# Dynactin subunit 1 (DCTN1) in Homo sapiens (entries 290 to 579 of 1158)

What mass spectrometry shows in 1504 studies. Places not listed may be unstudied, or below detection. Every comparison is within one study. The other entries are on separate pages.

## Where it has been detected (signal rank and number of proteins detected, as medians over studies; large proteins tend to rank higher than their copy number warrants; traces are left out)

* SK-N-SH cells (Homo sapiens with West Nile virus)  rank 570 of 3200 (1 study)
* SCC61 cells  rank 580 of 3300 (1 study)
* low-grade serous ovarian cancer cells  rank 590 of 3400 (1 study)
* sensorimotor cortex  rank 580 of 3200 (1 study)
* pancreatic stroma  rank 460 of 2000 (1 study)
* stem cell-derived islets  rank 700 of 4700 (1 study)
* ileum  rank 610 of 3500 (1 study)
* lymphoblastoid cells  rank 610 of 3600 (2 studies, 240 to 990)
* dorsal subventricular zone  rank 280 of 770 (1 study)
* HEL92.1.7 cells  rank 790 of 5800 (1 study)
* cortical neurons  rank 480 of 2200 (1 study)
* metastatic tumor  rank 470 of 2100 (1 study)
* MCF7-TR cells  rank 370 of 1300 (1 study)
* SK-N-BE(2) cells  rank 840 of 6600 (2 studies, 570 to 1100)
* iPSC-derived endothelial cells  rank 850 of 6700 (1 study)
* HEK293T cells  rank 740 of 5100 (48 studies, middle half 560 to 1200)
* peripheral blood mononuclear cells  rank 800 of 5900 (5 studies, 230 to 1100)
* Mono-Mac-6 cells  rank 800 of 6000 (1 study)
* thoracic aorta  rank 860 of 6800 (1 study)
* HFE145 cells  rank 510 of 2400 (1 study)
* pancreatic islets  rank 720 of 4700 (3 studies, 630 to 1400)
* SET-2 cells  rank 810 of 5900 (1 study)
* DKFZ-BT40 cells  rank 790 of 5600 (1 study)
* intestinal epithelial cell monolayers  rank 780 of 5500 (1 study)
* ECRF24 cells  rank 610 of 3300 (1 study)
* blood outgrowth endothelial cells  rank 970 of 8300 (1 study)
* bone marrow mesenchymal stromal cells  rank 740 of 4800 (2 studies, 380 to 1100)
* stratum corneum  rank 630 of 3500 (1 study)
* SCC13 cells  rank 700 of 4400 (1 study)
* glioma stem cells  rank 890 of 7000 (3 studies, 770 to 1100)
* SUM159PT cells  rank 800 of 5600 (5 studies, 450 to 1700)
* SK-N-SH cells  rank 620 of 3300 (1 study)
* LS174T cells  rank 740 of 4700 (2 studies, 500 to 970)
* telencephalic organoids  rank 820 of 5900 (1 study)
* DKFZ-BT66 cells  rank 810 of 5700 (1 study)
* SIG-M5 cells  rank 820 of 5800 (1 study)
* spleen  rank 610 of 3200 (1 study)
* Flp-In 293 cells  rank 950 of 7700 (1 study)
* anterior lens capsule  rank 800 of 5500 (1 study)
* endothelial colony forming cells  rank 990 of 8300 (1 study)
* iPSC-derived cardiac cells  rank 900 of 6800 (1 study)
* proximal tubular epithelial cells  rank 870 of 6400 (1 study)
* peripheral blood leukocytes  rank 700 of 4100 (1 study)
* left atrium  rank 800 of 5300 (1 study)
* Huh7 cells (Homo sapiens with Severe acute respiratory syndrome coronavirus 2)  rank 840 of 5900 (2 studies, 560 to 1100)
* liver endothelial cells  rank 1000 of 8400 (1 study)
* frontal lobe  rank 600 of 3000 (1 study)
* MNT-1 cells  rank 840 of 5800 (2 studies, 420 to 1300)
* enteroids  rank 880 of 6300 (1 study)
* RS4;11 cells  rank 840 of 5800 (1 study)
* A549 cells (Homo sapiens with Influenza A virus)  rank 930 of 7100 (4 studies, 700 to 1300)
* T-REx-293 cells  rank 940 of 7100 (2 studies, 540 to 1300)
* HEK293A cells  rank 740 of 4400 (1 study)
* striatum  rank 320 of 840 (1 study)
* brown adipocytes  rank 620 of 3100 (1 study)
* MDA-MB-231 cells  rank 720 of 4200 (39 studies, middle half 490 to 1100)
* cardiac endothelial cells  rank 1000 of 8400 (1 study)
* Caco-2 cells (Homo sapiens with Severe acute respiratory syndrome coronavirus 2)  rank 800 of 5100 (4 studies, 520 to 1200)
* A375 cells  rank 850 of 5800 (15 studies, middle half 650 to 1300)
* lung endothelial cells  rank 1000 of 8500 (1 study)
* kidney endothelial cells  rank 1000 of 8500 (1 study)
* T24 cells  rank 740 of 4400 (4 studies, 120 to 1400)
* bone marrow stromal cells  rank 600 of 2800 (2 studies, 370 to 820)
* pancreatic tumor  rank 800 of 5100 (4 studies, 600 to 1300)
* ME-1 cells  rank 860 of 5800 (1 study)
* activated CD4+ T cells  rank 660 of 3400 (1 study)
* honeycomb cyst airway  rank 670 of 3500 (1 study)
* HLE-B3 cells  rank 770 of 4600 (1 study)
* SCaBER cells  rank 840 of 5400 (1 study)
* exocrine pancreas parenchyma  rank 570 of 2500 (1 study)
* trophoblast stem cells  rank 830 of 5200 (2 studies, 120 to 1500)
* OCI-AML2 cells  rank 830 of 5200 (2 studies, 770 to 890)
* iPSC-derived dopaminergic neurons  rank 1100 of 8800 (1 study)
* fibroblasts  rank 870 of 5700 (6 studies, 220 to 1700)
* MM6 cells  rank 890 of 5900 (1 study)
* QH cells  rank 690 of 3500 (1 study)
* gingival fibroblasts (Homo sapiens with Human alphaherpesvirus 1)  rank 830 of 5200 (1 study)
* RCC4 cells  rank 920 of 6300 (1 study)
* spinal cord  rank 340 of 820 (1 study)
* brain endothelial cells  rank 1100 of 8500 (1 study)
* NT2-D1 cells  rank 810 of 4800 (1 study)
* Hs68 cells  rank 400 of 1200 (1 study)
* EOL-1 cells  rank 900 of 5900 (1 study)
* lung tumor  rank 810 of 4700 (5 studies, 160 to 1100)
* cultured cancer cells  rank 1100 of 8300 (1 study)
* OECM-1 cells  rank 970 of 6700 (1 study)
* low-density neutrophils  rank 680 of 3200 (1 study)
* B cells  rank 790 of 4400 (2 studies, 290 to 1300)
* Caki-2 cells  rank 680 of 3300 (1 study)
* cerebral thrombus  rank 270 of 530 (1 study)
* HEK293 Flp-In cells  rank 1100 of 8400 (1 study)
* sperm  rank 690 of 3300 (8 studies, middle half 530 to 800)
* WPMY-1 cells  rank 660 of 3100 (1 study)
* PL-21 cells  rank 910 of 5700 (1 study)
* SU-DIPGXIII cells  rank 610 of 2600 (1 study)
* ACHN cells  rank 700 of 3400 (1 study)
* glomeruli  rank 750 of 3800 (2 studies, 420 to 1100)
* nasal epithelium ALI culture (Homo sapiens with Severe acute respiratory syndrome coronavirus 2)  rank 800 of 4300 (1 study)
* cerebral arteries  rank 250 of 430 (1 study)
* NCI-H1975 cells  rank 900 of 5500 (2 studies, 610 to 1200)
* left atrial appendage  rank 570 of 2200 (1 study)
* Purkinje cells  rank 710 of 3400 (1 study)
* HaCaT cells  rank 850 of 4900 (6 studies, 590 to 2000)
* articular chondrocytes  rank 1000 of 7200 (1 study)
* iPSC-derived microglia  rank 850 of 4800 (4 studies, 400 to 1300)
* prefrontal cortex  rank 500 of 1600 (3 studies, 140 to 760)
* MKL-1 cells (Homo sapiens with Merkel cell polyomavirus)  rank 770 of 3900 (1 study)
* HT-29 cells  rank 1100 of 7500 (5 studies, 310 to 2100)
* pancreatic tumor stroma  rank 540 of 1900 (1 study)
* HBEC3-KT cells  rank 840 of 4600 (1 study)
* HEK293 cells  rank 920 of 5500 (51 studies, middle half 670 to 1300)
* SK-MEL-28 cells  rank 1000 of 7000 (2 studies, 540 to 1500)
* coronary artery endothelial cells  rank 770 of 3900 (4 studies, 190 to 1300)
* Huh1 cells  rank 950 of 5900 (2 studies, 360 to 1500)
* RD cells  rank 1100 of 7700 (2 studies, 920 to 1300)
* ReN-derived astrocytes  rank 600 of 2300 (1 study)
* tonsil  rank 880 of 5000 (1 study)
* blood  rank 580 of 2200 (2 studies, 570 to 590)
* pancreatic tumor epithelium  rank 700 of 3200 (1 study)
* iPSC-derived cardiomyocytes  rank 850 of 4600 (8 studies, middle half 640 to 1400)
* ABC-1 cells  rank 720 of 3300 (1 study)
* lung  rank 670 of 2900 (10 studies, middle half 540 to 1000)
* nasal epithelium ALI culture  rank 830 of 4300 (1 study)
* SW1990 cells  rank 1100 of 7000 (1 study)
* pancreas  rank 760 of 3600 (6 studies, 540 to 1400)
* fibroblasts (Homo sapiens with Human betaherpesvirus 5)  rank 1100 of 6900 (1 study)
* olfactory neuroepithelial cells  rank 690 of 2900 (1 study)
* H4 cells  rank 910 of 5100 (1 study)
* CD4+CCR6+ T cells  rank 900 of 5000 (1 study)
* Panc-1 cells  rank 950 of 5600 (8 studies, middle half 740 to 1700)
* neural progenitor cells  rank 800 of 4000 (6 studies, 290 to 1500)
* SK-MEL-147 cells  rank 1100 of 8000 (1 study)
* VL-17A cells  rank 1000 of 6100 (1 study)
* LM3 cells  rank 930 of 5300 (1 study)
* HFE cells  rank 520 of 1700 (1 study)
* MRC-5 cells  rank 630 of 2400 (2 studies, 610 to 650)
* right ventricle myocardium  rank 660 of 2600 (1 study)
* dermal microvascular endothelial cells  rank 1100 of 6700 (2 studies, 240 to 1900)
* SQ20B cells  rank 730 of 3200 (1 study)
* QBI-293 cells  rank 1100 of 7000 (1 study)
* cortical plate  rank 660 of 2600 (1 study)
* iPSC-derived midbrain dopaminergic neurons  rank 1100 of 6800 (2 studies, 540 to 1600)
* NCI-H1650 cells  rank 750 of 3300 (1 study)
* peripheral blood AML blasts  rank 960 of 5500 (1 study)
* parietal cortex  rank 790 of 3700 (1 study)
* thyroid  rank 570 of 1900 (1 study)
* muscle-tendon tissue  rank 710 of 3000 (1 study)
* embryonic stem cells  rank 1100 of 7100 (6 studies, 400 to 2100)
* OCI-AML5 cells  rank 1000 of 5900 (1 study)
* EA.hy926 cells  rank 1200 of 7900 (2 studies, 1100 to 1200)
* lens  rank 390 of 880 (2 studies, 240 to 530)
* heart left ventricle  rank 720 of 3100 (5 studies, 260 to 1400)
* olfactory bulb  rank 720 of 3000 (2 studies, 280 to 1200)
* SEM cells  rank 1200 of 8100 (1 study)
* hESC-derived organoids  rank 1100 of 7200 (1 study)
* cholangiocytes  rank 1100 of 7500 (1 study)
* BT40 cells  rank 900 of 4600 (1 study)
* glioblastoma stem cells  rank 770 of 3400 (1 study)
* AMO-1 cells  rank 830 of 3900 (2 studies, 570 to 1100)
* red blood cells  rank 370 of 800 (4 studies, 320 to 640)
* placental villi (Homo sapiens with Zika virus)  rank 750 of 3200 (1 study)
* aortic smooth muscle cells  rank 960 of 5300 (1 study)
* SiHa cells (Homo sapiens with Human papillomavirus type 16)  rank 830 of 3900 (1 study)
* lymphoma cell lines  rank 1300 of 9100 (1 study)
* HAP1 cells  rank 1100 of 7000 (12 studies, middle half 740 to 1300)
* cerebellum  rank 820 of 3700 (5 studies, 250 to 1100)
* microglia  rank 1100 of 7200 (1 study)
* BxPC-3 cells  rank 770 of 3300 (3 studies, 750 to 940)
* LN-18 cells  rank 640 of 2300 (1 study)
* OCI-AML3 cells  rank 890 of 4300 (3 studies, 820 to 1700)
* adipose-derived stem cells  rank 760 of 3100 (1 study)
* HSMM-C3 cells  rank 880 of 4100 (1 study)
* 92-1 cells  rank 740 of 2900 (1 study)
* intermediate monocytes  rank 880 of 4100 (1 study)
* HEK293T cells (Homo sapiens with Severe acute respiratory syndrome coronavirus 2)  rank 990 of 5200 (1 study)
* cerebellar cortex  rank 460 of 1100 (2 studies, 280 to 650)
* BJ fibroblasts  rank 690 of 2500 (1 study)
* PC-3 cells  rank 1000 of 5800 (10 studies, middle half 610 to 1500)
* MCF-7 cells  rank 920 of 4400 (34 studies, middle half 640 to 1500)
* Expi293F cells  rank 800 of 3400 (1 study)
* placental villi  rank 780 of 3200 (1 study)
* adipocytes  rank 840 of 3700 (2 studies, 190 to 1500)
* LOUCY cells  rank 840 of 3600 (1 study)
* peripheral blood leukemia cells  rank 1000 of 5600 (3 studies, 930 to 1100)
* SKM-1 cells  rank 1100 of 6000 (1 study)
* DAOY cells  rank 1100 of 5900 (2 studies)
* epidermis  rank 660 of 2300 (3 studies, 470 to 1300)
* PSN1 cells  rank 1300 of 8900 (1 study)
* BT-20 cells  rank 1100 of 6000 (2 studies, 630 to 1500)
* occipital cortex  rank 860 of 3800 (1 study)
* HCT116 cells  rank 1000 of 5100 (34 studies, middle half 740 to 1400)
* neuroepithelial stem cells  rank 800 of 3200 (1 study)
* iPSC-derived macrophages  rank 940 of 4500 (4 studies, 570 to 1700)
* dentate gyrus  rank 980 of 4900 (1 study)
* SW480 cells  rank 1100 of 6700 (8 studies, middle half 790 to 1800)
* lateral ganglionic eminence  rank 390 of 770 (1 study)
* OE33 cells  rank 950 of 4600 (2 studies, 870 to 1000)
* KARPAS-45 cells  rank 810 of 3400 (1 study)
* keratinocytes  rank 900 of 4100 (6 studies, 430 to 1600)
* Jurkat cells  rank 1100 of 5900 (18 studies, middle half 720 to 1300)
* MO3.13 cells  rank 630 of 2000 (3 studies, 600 to 820)
* high-grade glioma  rank 830 of 3500 (2 studies, 690 to 970)
* dermis  rank 710 of 2500 (2 studies, 440 to 980)
* skin  rank 830 of 3400 (10 studies, middle half 700 to 1200)
* left ventricle  rank 1000 of 5000 (5 studies, 600 to 1300)
* lymph node perfusate  rank 550 of 1500 (1 study)
* metastatic pancreatic ductal adenocarcinoma tumor  rank 1200 of 7000 (1 study)
* H4 neuroglioma cells  rank 840 of 3500 (1 study)
* neural retina  rank 410 of 810 (1 study)
* HepAD38 cells  rank 950 of 4400 (1 study)
* pelvis bone marrow  rank 1100 of 5500 (1 study)
* NCI-H838 cells  rank 810 of 3100 (1 study)
* breast tumor  rank 870 of 3700 (8 studies, middle half 700 to 1300)
* endometrial stromal cells  rank 510 of 1300 (1 study)
* neuroblastoma cells  rank 750 of 2700 (2 studies, 490 to 1000)
* monocyte-derived dendritic cells  rank 670 of 2100 (1 study)
* pancreatic cancer cell lines  rank 860 of 3500 (1 study)
* meninges  rank 760 of 2800 (2 studies, 430 to 1100)
* blood neutrophils  rank 860 of 3500 (10 studies, middle half 560 to 1300)
* WaGa cells (Homo sapiens with Merkel cell polyomavirus)  rank 940 of 4200 (1 study)
* Huh7 cells  rank 1200 of 7000 (12 studies, middle half 910 to 1800)
* bone marrow leukemic blasts  rank 680 of 2200 (1 study)
* bone marrow mesenchymal progenitor cells  rank 860 of 3500 (1 study)
* AsPC-1 cells  rank 930 of 4000 (3 studies, 820 to 1100)
* PLB-985 cells  rank 1100 of 5900 (1 study)
* temporal lobe  rank 910 of 3800 (1 study)
* differentiated neurons  rank 840 of 3200 (1 study)
* HL-60 cells  rank 1000 of 4800 (4 studies, 740 to 1900)
* SU.86.86 cells  rank 1300 of 7900 (1 study)
* KM12 cells  rank 1100 of 5500 (2 studies, 960 to 1200)
* JSQ-3 cells  rank 850 of 3300 (1 study)
* Caco-2 cells  rank 1100 of 5200 (5 studies, 780 to 1600)
* IMR-90 cells  rank 1300 of 7500 (1 study)
* EGI-1 cells  rank 1100 of 5800 (1 study)
* prostate cancer cells  rank 1300 of 7100 (3 studies, 650 to 1700)
* SNU-387 cells  rank 1200 of 6300 (2 studies)
* bone marrow plasma cells  rank 1100 of 4900 (2 studies, 660 to 1500)
* colon  rank 1000 of 4400 (7 studies, 430 to 1600)
* 3D bone model  rank 880 of 3300 (1 study)
* acute myeloid leukemia cells  rank 990 of 4300 (1 study)
* umbilical vein endothelial cells  rank 980 of 4100 (6 studies, 470 to 1500)
* medial ganglionic eminence  rank 420 of 760 (1 study)
* MM.1S cells  rank 1100 of 5600 (8 studies, middle half 870 to 1500)
* CD34+ bone marrow cells  rank 970 of 4100 (1 study)
* melanoma  rank 1300 of 7300 (3 studies, 300 to 1300)
* SeAx cells  rank 900 of 3500 (1 study)
* EBC-1 cells  rank 1100 of 5000 (2 studies, 900 to 1300)
* vertebra  rank 1200 of 5700 (1 study)
* monocytes  rank 830 of 2900 (4 studies, 530 to 1900)
* gastric cancer cell lines  rank 1300 of 7500 (1 study)
* KG-1 cells  rank 1200 of 6000 (1 study)
* carotid atherosclerotic plaque  rank 850 of 3000 (2 studies, 210 to 1500)
* BLM cells  rank 1400 of 7700 (1 study)
* skin organoid epidermis  rank 1300 of 7100 (1 study)
* granulosa cells  rank 990 of 4000 (4 studies, 490 to 1300)
* NBL-S cells  rank 980 of 3900 (1 study)
* brainstem  rank 990 of 4000 (1 study)
* intervertebral disc (Homo sapiens with Mycobacterium tuberculosis)  rank 580 of 1400 (1 study)
* colorectal tumor  rank 1000 of 4000 (5 studies, 690 to 1500)
* medulla oblongata  rank 850 of 2900 (1 study)
* PEER cells  rank 920 of 3400 (1 study)
* kidney  rank 900 of 3200 (7 studies, 550 to 1300)
* KG-1a cells  rank 1200 of 6000 (1 study)
* trigeminal ganglion  rank 760 of 2300 (1 study)
* ALL-SIL cells  rank 920 of 3300 (1 study)
* NCM460 cells  rank 590 of 1300 (1 study)
* femoral artery  rank 970 of 3600 (1 study)
* H226 cells  rank 900 of 3100 (1 study)
* adrenal gland  rank 1300 of 6300 (3 studies, 870 to 1300)
* thyroid gland  rank 1000 of 4100 (2 studies, 800 to 1300)
* HPDE cells  rank 810 of 2500 (1 study)
* Flp-In T-REx 293 cells  rank 1500 of 8300 (1 study)
* BT-474 cells  rank 1200 of 5800 (4 studies, 420 to 2000)
* SW48 cells  rank 950 of 3400 (1 study)
* MEG-01 cells  rank 1400 of 7300 (2 studies, 1300 to 1500)
* oral squamous cell carcinoma  rank 1100 of 4600 (1 study)
* HSB-2 cells  rank 950 of 3300 (1 study)
* MIA PaCa-2 cells  rank 1200 of 5100 (13 studies, middle half 820 to 2000)
* hTERT-BJ-5ta fibroblasts  rank 800 of 2300 (1 study)
* monocyte-derived macrophages  rank 1000 of 3900 (10 studies, middle half 470 to 1300)
* aortic valve  rank 1000 of 3800 (1 study)
* K562 cells  rank 1300 of 5900 (22 studies, middle half 870 to 1700)
* glioblastoma  rank 970 of 3400 (8 studies, middle half 570 to 1200)
* DLD-1 cells  rank 1000 of 3800 (9 studies, middle half 960 to 1100)
* thymus  rank 920 of 3100 (1 study)
* A549-ACE2 cells (Homo sapiens with Severe acute respiratory syndrome-related coronavirus)  rank 1300 of 5700 (1 study)
* urine  rank 810 of 2300 (2 studies, 380 to 1200)
* HPAC cells  rank 820 of 2400 (3 studies, 500 to 1000)
* colon goblet cells  rank 1400 of 6800 (1 study)
* H1688 cells  rank 780 of 2200 (1 study)